== Cytochrome-c peroxidase (ZMO1136) in Zymomonas mobilis ==

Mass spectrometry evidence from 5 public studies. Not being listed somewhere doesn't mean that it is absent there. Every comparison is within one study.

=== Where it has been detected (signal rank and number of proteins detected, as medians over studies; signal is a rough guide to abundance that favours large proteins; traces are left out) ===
- cultured cells; #450 of 1500 (5 studies, 220 to 560)

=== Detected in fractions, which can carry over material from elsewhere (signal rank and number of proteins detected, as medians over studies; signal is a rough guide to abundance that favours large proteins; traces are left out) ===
- cultured cells, culture medium; #190 of 1200 (1 study)

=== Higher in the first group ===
- oxygen exposure for 60 min vs anaerobic time zero — Zymomonas mobilis ZM4 cultures in minimal glucose medium — 1.5× (n=3)
- oxygen exposure for 120 min vs anaerobic time zero — Zymomonas mobilis ZM4 cultures in minimal glucose medium — 1.9× (n=3)
- 0.3 M ethanol vs untreated minimal medium — Zymomonas mobilis ZM4 cultures grown anaerobically — 1.6× (n=3)

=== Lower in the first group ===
- cellobiose-adapted growth vs glucose growth — extracellular fraction (culture supernatant) of Zymomonas mobilis ZM4 expressing Caulobacter crescentus glycosyl hydrolase GH3 — 2.5× (n=3)
- sucrose-adapted growth vs glucose growth — extracellular fraction (culture supernatant) of Zymomonas mobilis ZM4 expressing Caulobacter crescentus glycosyl hydrolase GH3 — 2× (n=3)